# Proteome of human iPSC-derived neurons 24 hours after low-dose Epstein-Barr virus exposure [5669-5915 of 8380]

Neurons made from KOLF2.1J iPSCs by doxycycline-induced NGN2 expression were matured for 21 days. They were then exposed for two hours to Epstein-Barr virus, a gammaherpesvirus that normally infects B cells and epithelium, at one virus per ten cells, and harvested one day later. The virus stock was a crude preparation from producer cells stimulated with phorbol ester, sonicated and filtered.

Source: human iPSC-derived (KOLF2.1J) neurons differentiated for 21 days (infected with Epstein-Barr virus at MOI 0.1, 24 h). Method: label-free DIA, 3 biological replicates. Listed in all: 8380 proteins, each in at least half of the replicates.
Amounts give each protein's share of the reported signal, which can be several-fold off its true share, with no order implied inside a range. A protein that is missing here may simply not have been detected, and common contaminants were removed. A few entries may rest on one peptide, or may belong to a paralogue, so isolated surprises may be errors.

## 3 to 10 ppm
Aminoacylase-1 (ACY1); Adenylate cyclase type 5 (ADCY5); 1-acyl-sn-glycerol-3-phosphate acyltransferase gamma (AGPAT3); Adenylate kinase isoenzyme 6 (AK6); A-kinase anchor protein 13 (AKAP13); RAC-beta serine/threonine-protein kinase (AKT2); Probable RNA/DNA demethylase ALKBH6 (ALKBH6); Ankyrin repeat and sterile alpha motif domain-containing protein 1B (ANKS1B); Anoctamin-6 (ANO6); Annexin A3 (ANXA3); Rho GTPase-activating protein 36 (ARHGAP36); Rho guanine nucleotide exchange factor 16 (ARHGEF16); ADP-ribosylation factor-like protein 6-interacting protein 6 (ARL6IP6); Armadillo repeat-containing protein 5 (ARMC5); Ankyrin repeat and SOCS box protein 3 (ASB3); BPTF-associated chromatin complex component 1 (BACC1); BAG family molecular chaperone regulator 2 (BAG2); BBSome complex member BBS7 (BBS7); Transcription factor IIIB 90 kDa subunit (BRF1); Ashwin (C2orf49).
Uncharacterized protein C3orf38 (C3orf38); Guanine nucleotide exchange factor C9orf72 (C9orf72); Calpain-15 (CAPN15); Protein Daple (CCDC88C); Serine-rich coiled-coil domain-containing protein 1 (CCSER1); Carbohydrate sulfotransferase 11 (CHST11); Protein CLEC16A (CLEC16A); Battenin (CLN3); Calsyntenin-2 (CLSTN2); CKLF-like MARVEL transmembrane domain-containing protein 3 (CMTM3); Conserved oligomeric Golgi complex subunit 7 (COG7); Coenzyme Q-binding protein COQ10 homolog A, mitochondrial (COQ10A); Ceramide-1-phosphate transfer protein (CPTP); Cytokine receptor-like factor 3 (CRLF3); Rootletin (CROCC); Cysteine and glycine-rich protein 2 (CSRP2); Cullin-9 (CUL9); DDB1- and CUL4-associated factor 8 (DCAF8); ATP-dependent RNA helicase DDX51 (DDX51); Peroxisomal 2,4-dienoyl-CoA reductase [(3E)-enoyl-CoA-producing] (DECR2).
DENN domain-containing protein 5B (DENND5B); Putative pre-mRNA-splicing factor ATP-dependent RNA helicase DHX32 (DHX32); Probable ATP-dependent RNA helicase DHX35 (DHX35); Probable ATP-dependent RNA helicase DHX37 (DHX37); Divergent protein kinase domain 1B (DIPK1B); Dystrophin (DMD); Dynein axonemal heavy chain 5 (DNAH5/DNAH8); Dolichol kinase (DOLK); Dipeptidyl peptidase 8 (DPP8); Protein dpy-30 homolog (DPY30); tRNA-dihydrouridine(47) synthase [NAD(P)(+)]-like (DUS3L); Ectonucleoside triphosphate diphosphohydrolase 4 (ENTPD4); Bifunctional epoxide hydrolase 2 (EPHX2); Fas apoptotic inhibitory molecule 1 (FAIM); Constitutive coactivator of PPAR-gamma-like protein 2 (FAM120C); Protein FAM200C (FAM200C); Protein FAM210A (FAM210A); Protein FAM76B (FAM76B); Four-jointed box protein 1 (FJX1); Peptidyl-prolyl cis-trans isomerase FKBP1B (FKBP1B).
Ribitol 5-phosphate transferase FKRP (FKRP); GA-binding protein alpha chain (GABPA); Polypeptide N-acetylgalactosaminyltransferase 11 (GALNT11); Polypeptide N-acetylgalactosaminyltransferase 17 (GALNT17); GATA zinc finger domain-containing protein 1 (GATAD1); Cytosolic beta-glucosidase (GBA3); Gem-associated protein 7 (GEMIN7); Glycosyltransferase 8 domain-containing protein 1 (GLT8D1); G-protein-signaling modulator 2 (GPSM2); Growth factor receptor-bound protein 10 (GRB10); Glutamate receptor 1 (GRIA1); General transcription factor IIH subunit 4 (GTF2H4); Beta-glucuronidase (GUSB); Potassium/sodium hyperpolarization-activated cyclic nucleotide-gated channel 2 (HCN2); Heparan-alpha-glucosaminide N-acetyltransferase (HGSNAT); HLA class II histocompatibility antigen, DRB1 beta chain (HLA-DRB1); Heat shock factor-binding protein 1 (HSBP1); Hydroxyacyl-thioester dehydratase type 2, mitochondrial (HTD2); Intraflagellar transport protein 81 homolog (IFT81); Immunoglobulin superfamily member 21 (IGSF21).
Inhibitor of growth protein 1 (ING1); Phosphatidylinositol 3,4,5-trisphosphate 5-phosphatase 2 (INPPL1); Iron-responsive element-binding protein 2 (IREB2); Inositol-trisphosphate 3-kinase C (ITPKC); Intersectin-2 (ITSN2); Transcription factor JunD (JUND); Histone acetyltransferase KAT2A (KAT2A); Voltage-gated potassium channel subunit beta-1 (KCNAB1); G protein-activated inward rectifier potassium channel 4 (KCNJ5/KCNJ3); Lysine-specific demethylase 2B (KDM2B); KH domain-containing, RNA-binding, signal transduction-associated protein 2 (KHDRBS2); Uncharacterized protein KIAA2013 (KIAA2013); Kelch domain-containing protein 4 (KLHDC4); Kelch-like protein 18 (KLHL18); Kelch-like protein 3 (KLHL3); Endoribonuclease LACTB2 (LACTB2); EKC/KEOPS complex subunit LAGE3 (LAGE3); tRNA wybutosine-synthesizing protein 4 (LCMT2); Ligand-dependent nuclear receptor corepressor-like protein (LCORL); RNA polymerase-associated protein LEO1 (LEO1).
Leptin receptor overlapping transcript-like 1 (LEPROTL1); Lysophosphatidic acid receptor 2 (LPAR2); Leucine-rich repeat transmembrane neuronal protein 4 (LRRTM4); Leucine zipper protein 1 (LUZP1); LYR motif-containing protein 4 (LYRM4); Leucine-zipper-like transcriptional regulator 1 (LZTR1); Putative nucleotidyltransferase MAB21L1 (MAB21L1/MAB21L2); Membrane-associated guanylate kinase, WW and PDZ domain-containing protein 3 (MAGI3); Mannosyl-oligosaccharide 1,2-alpha-mannosidase IB (MAN1A2); Alpha-mannosidase 2 (MAN2A1); Dual specificity mitogen-activated protein kinase kinase 3 (MAP2K3); Dual specificity mitogen-activated protein kinase kinase 5 (MAP2K5); Mitogen-activated protein kinase kinase kinase 4 (MAP3K4); MBT domain-containing protein 1 (MBTD1); Mediator of RNA polymerase II transcription subunit 20 (MED20); Mitochondrial genome maintenance exonuclease 1 (MGME1); Protein MIX23 (MIX23); Neprilysin (MME); Molybdenum cofactor biosynthesis protein 1 (MOCS1); MRN complex-interacting protein (MRNIP).
Large ribosomal subunit protein bL32m (MRPL32); Mitochondrial nucleoid-associated protein 1 (MTNAP1); Major vault protein (MVP); Myosin-11 (MYH11); Myelin transcription factor 1 (MYT1); SOSS complex subunit B1 (NABP2); NAD kinase (NADK); Protein NCBP2AS2 (NCBP2AS2); Nck-associated protein 5-like (NCKAP5L); Protein kinase C-binding protein NELL1 (NELL1); Protein kinase C-binding protein NELL2 (NELL2); Neuralized-like protein 4 (NEURL4); NF-kappa-B inhibitor epsilon (NFKBIE); Nicotinamide/nicotinic acid mononucleotide adenylyltransferase 2 (NMNAT2); Nucleolar protein 14 (NOP14); Nuclear receptor subfamily 2 group C member 2 (NR2C2); Protein N-terminal glutamine amidohydrolase (NTAQ1); Paralemmin-3 (PALM3); Inactive tyrosine-protein kinase PEAK1 (PEAK1); Peroxisomal membrane protein PEX13 (PEX13).
PHD finger protein 20-like protein 1 (PHF20L1); Phosphorylase b kinase gamma catalytic chain, liver/testis isoform (PHKG2); GPI ethanolamine phosphate transferase 3, catalytic subunit (PIGO); Phosphatidylinositol 4,5-bisphosphate 3-kinase catalytic subunit beta isoform (PIK3CB); DNA-directed RNA polymerase I subunit RPA49 (POLR1E); DNA-directed RNA polymerase III subunit RPC2 (POLR3B); DNA-directed RNA polymerase III subunit RPC3 (POLR3C); Protein O-mannosyl-transferase 1 (POMT1); POU domain, class 4, transcription factor 1 (POU4F1); RING-type E3 ubiquitin-protein ligase PPIL2 (PPIL2); Protein phosphatase 1 regulatory subunit 12C (PPP1R12C); Protein phosphatase 1 regulatory subunit 1C (PPP1R1C); Serine protease 1 (PRSS1/TMPRSS13); Serine protease 23 (PRSS23); PH and SEC7 domain-containing protein 1 (PSD); Proteasome assembly chaperone 4 (PSMG4); Prostacyclin synthase (PTGIS); PWWP domain-containing protein 2A (PWWP2A); Ras-related protein Rab-28 (RAB28); RNA binding protein fox-1 homolog 1 (RBFOX1).
Guanine nucleotide exchange factor subunit RIC1 (RIC1); Rapamycin-insensitive companion of mTOR (RICTOR); Ribosomal oxygenase 1 (RIOX1); 2-5A-dependent ribonuclease (RNASEL); RING finger protein 150 (RNF150); E3 ubiquitin-protein ligase RNF5 (RNF5); Ribonuclease P protein subunit p21 (RPP21); Ribonuclease P protein subunit p25 (RPP25); Ribosomal protein S6 kinase alpha-2 (RPS6KA2); Probable ribosome biogenesis protein RLP24 (RSL24D1); Replication termination factor 2 (RTF2); Reticulon-4 receptor-like 1 (RTN4RL1); Sterile alpha motif domain-containing protein 1 (SAMD1); Histone deacetylase complex subunit SAP130 (SAP130); Short coiled-coil protein (SCOC); Protein-associating with the carboxyl-terminal domain of ezrin (SCYL3); Protein transport protein Sec24D (SEC24D); E3 ubiquitin-protein ligase SH3RF1 (SH3RF1); Single-minded homolog 1 (SIM1); NAD-dependent protein deacylase sirtuin-6 (SIRT6).
Monocarboxylate transporter 2 (SLC16A7); Sodium-dependent phosphate transporter 2 (SLC20A2/SLC20A1); Solute carrier family 22 member 15 (SLC22A15); Long-chain fatty acid transport protein 1 (SLC27A1); Solute carrier family 35 member F6 (SLC35F6); Sodium/calcium exchanger 3 (SLC8A3); N-lysine methyltransferase SMYD2 (SMYD2); SNF-related serine/threonine-protein kinase (SNRK); Sorting nexin-14 (SNX14); Sorting nexin-19 (SNX19); Sterol O-acyltransferase 1 (SOAT1); Transcription factor SOX-11 (SOX11); Spermatogenesis-associated protein 20 (SPATA20); Spermatogenesis-associated protein 2-like protein (SPATA2L); Msx2-interacting protein (SPEN); Spatacsin (SPG11); Sepiapterin reductase (SPR); Sequestosome-1 (SQSTM1); Stathmin-3 (STMN3); Stomatin-like protein 1 (STOML1).
Sulfotransferase 1A2 (SULT1A2/SULT1A1); Supervillin (SVIL); Synaptotagmin-6 (SYT6); TGF-beta-activated kinase 1 and MAP3K7-binding protein 3 (TAB3); Deoxyribonuclease TATDN3 (TATDN3); TBC1 domain family member 19 (TBC1D19); THAP domain-containing protein 11 (THAP11); Probable tRNA(His) guanylyltransferase (THG1L); Serine/threonine-protein kinase tousled-like 1 (TLK1/TLK2); TM2 domain-containing protein 2 (TM2D2); Transmembrane and coiled-coil domains protein 2 (TMCC2); Transmembrane protein 143 (TMEM143); Transmembrane protein 19 (TMEM19); Transmembrane protein 209 (TMEM209); Transmembrane protein 223 (TMEM223); Osmosensitive cation channel TMEM63C (TMEM63C); Trinucleotide repeat-containing gene 6B protein (TNRC6B); Target of EGR1 protein 1 (TOE1); TraB domain-containing protein (TRABD); Trafficking kinesin-binding protein 1 (TRAK1).
E3 ubiquitin-protein ligase TRIM13 (TRIM13); Mitochondrial tRNA-specific 2-thiouridylase 1 (TRMU); Short transient receptor potential channel 4 (TRPC4/TRPC5); TSC22 domain family protein 1 (TSC22D1); Tetratricopeptide repeat protein 21B (TTC21B); Tetratricopeptide repeat protein 33 (TTC33); TELO2-interacting protein 2 (TTI2); Polyglutamylase complex subunit TTLL1 (TTLL1); Ubiquilin-1 (UBQLN1); UL16-binding protein 3 (ULBP3); RING finger protein unkempt homolog (UNK); Ubiquinol-cytochrome c reductase complex assembly factor 5 (UQCC5); Unconventional prefoldin RPB5 interactor 1 (URI1); Ubiquitin carboxyl-terminal hydrolase 33 (USP33); Actin-binding protein WASF2 (WASF2); WD repeat and FYVE domain-containing protein 2 (WDFY2); WD repeat and HMG-box DNA-binding protein 1 (WDHD1); WD repeat-containing protein 55 (WDR55); Wolframin (WFS1); Zinc finger and BTB domain-containing protein 10 (ZBTB10).
Zinc finger C4H2 domain-containing protein (ZC4H2); Zinc fingers and homeoboxes protein 1 (ZHX1); Zinc finger protein 281 (ZNF281); Zinc finger protein 324A (ZNF324/ZNF324B); Zinc finger protein 609 (ZNF609); Zinc finger protein 629 (ZNF629); Zinc finger protein 689 (ZNF689).